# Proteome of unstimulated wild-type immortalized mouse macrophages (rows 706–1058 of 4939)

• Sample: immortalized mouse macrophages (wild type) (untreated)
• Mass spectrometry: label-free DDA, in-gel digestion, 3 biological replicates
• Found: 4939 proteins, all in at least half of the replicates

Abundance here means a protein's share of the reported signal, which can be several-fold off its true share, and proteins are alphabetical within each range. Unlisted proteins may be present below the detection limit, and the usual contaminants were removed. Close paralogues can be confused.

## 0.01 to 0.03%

• Aacs
• Abhd12
• Acaa2
• Acadl
• Acads
• Aco1
• Acot1
• Actr1a
• Acy1
• Adh5
• Agps
• Aifm1
• Aimp1
• Anp32e
• Anpep
• Anxa4
• Anxa7
• Ap2a1
• Ap2a2
• Ap2b1
• Ap3b1
• Apmap
• Arcn1
• Arfgef2
• Arhgap1
• Arpc5
• Asph
• Atp1b3
• Atp6v0d1
• Atp6v1d
• Atp6v1e1
• Atp6v1h
• Bcat2
• Bin1
• Bin2
• Bub3
• Bud13
• C1qbp
• Cars1
• Casp3
• Cbx3
• Ccdc22
• Ccdc47
• Cd68
• Cdc42
• Cdc5l
• Cdc73
• Chordc1
• Clic4
• Cmtr1
• Cnot1
• Copb2
• Cope
• Cops2
• Cops4
• Coro7
• Cpne1
• Cpsf7
• Csf1r
• Csnk2a1
• Ctnnbl1
• Ctsb
• Ctsz
• Cyb5a
• Cyb5b
• Cyc1
• Dctn1
• Ddx18
• Ddx19a
• Ddx3x
• Ddx42
• Ddx46
• Dek
• Dhodh
• Diaph1
• Dis3
• Dkc1
• Dlat
• Dnaja2
• Dnajb11
• Dnajc2
• Dnajc3
• Dnajc7
• Dnttip2
• Dpp3
• Drg1
• Dync1li1
• Echs1
• Ehd1
• Eif4b
• Eif4h
• Eif5
• Eif5b
• Elob
• Epb41l2
• Epn1
• Ercc6l
• Erh
• Ero1a
• Erp44
• Esyt2
• Fip1l1
• Fkbp15
• Fkbp3
• Fmnl1
• Frmd8
• Fsaf1
• Ftsj3
• Fubp1
• Gatm
• Get3
• Gfm1
• Glod4
• Gls
• Gnl3
• Gnpda1
• Grb2
• Gripap1
• Grk2
• Grpel1
• Gstp1
• Gtf2i
• H2-D1
• H2ac21
• H2aj
• Hat1
• Hcls1
• Hdac1
• Hdgf
• Hells
• Hexa
• Hexb
• Hnrnpll
• Hsd17b10
• Htra2
• Huwe1
• Iars2
• Ier3ip1
• Ilf3
• Impa1
• Ipo9
• Isyna1
• Itgam
• Itpa
• Kgd4
• Khdrbs1
• Klc2
• Lamp2
• Larp1
• Letm1
• Lig1
• Lman2
• Lnpep
• Lonp1
• Lrch3
• Lrrc40
• Lsp1
• Manf
• Map2k2
• Mapk14
• Metap2
• Mif
• Mkln1
• Mocs3
• Mpst
• Mri1
• Mrpl2
• Mrpl48
• Mrto4
• Msh2
• Mtco2
• Mtdh
• Mtrex
• Mycbp2
• Myo1e
• Myof
• Naa25
• Naa35
• Naa50
• Nap1l4
• Napa
• Ncapd2
• Ncbp1
• Nceh1
• Ncf1
• Ncf4
• Ncln
• Ndufa9
• Ndufs2
• Ndufv1
• Niban1
• Nmd3
• Nob1
• Nolc1
• Nomo1
• Nop14
• Nrdc
• Nudt5
• Nup107
• Nup155
• Nup50
• Nup85
• Nvl
• Otub1
• Otud7b
• Oxct1
• P4ha1
• Pacsin2
• Pafah1b1
• Park7
• Parp14
• Pdcd11
• Pds5a
• Pds5b
• Pdxk
• Pex19
• Pex5
• Pfkp
• Pigs
• Pitpna
• Pitpnb
• Plek
• Plxnb2
• Pmm2
• Pmpca
• Pmpcb
• Pold1
• Ppp2ca
• Ppp2r2a
• Prdx4
• Prkar1a
• Prkcsh
• Prmt1
• Prmt5
• Prmt6
• Prpf3
• Prpf31
• Prpf38a
• Prps2
• Psmb4
• Psmb6
• Psmb7
• Psmd14
• Psmd7
• Ptk2b
• Ptma
• Ptpmt1
• Ptpn1
• Pum3
• Pycard
• Qdpr
• Rab2a
• Rab32
• Rad23b
• Rbbp4
• Rbm14
• Rbmxl1
• Rcc1
• Rdx
• Renbp
• Romo1
• Rpl19
• Rpl28
• Rpl32
• Rpl35
• Rpl36
• Rpl7l1
• Rplp1
• Rps15
• Rps24
• Rtn4
• S100a4
• Samm50
• Sart3
• Sbds
• Sec22b
• Sec31a
• Septin11
• Septin2
• Septin7
• Septin9
• Sf3a3
• Sfxn1
• Sgpl1
• Sh3bgrl3
• Shmt1
• Slc16a1
• Slc25a12
• Slc25a13
• Slc25a4
• Smc2
• Smchd1
• Smu1
• Snrnp40
• Snrnp70
• Snu13
• Snx4
• Sod2
• Sord
• Spr
• Srbd1
• Srrm2
• Srsf10
• Srsf2
• Ssr1
• Ssr4
• Ssrp1
• Stam2
• Stk4
• Stom
• Stt3a
• Sucla2
• Suclg1
• Suclg2
• Supt16h
• Swap70
• Timm50
• Tmed10
• Tmem214
• Tmlhe
• Tmpo
• Tnpo3
• Tomm5
• Tomm70
• Topbp1
• Trip13
• Twf1
• Twf2
• Txnrd2
• Ubap2l
• Ube2d3
• Ube2k
• Ube2l3
• Ubr4
• Uhrf1
• Unc45a
• Uso1
• Utp6
• Vav1
• Vps11
• Vps26a
• Vps4b
• Vwa5a
• Washc4
• Washc5
• Wdr12
• Wtap
• Xpnpep1
• Xpo5
• Xpo7
• Xpot
• Yme1l1
• Ywhaq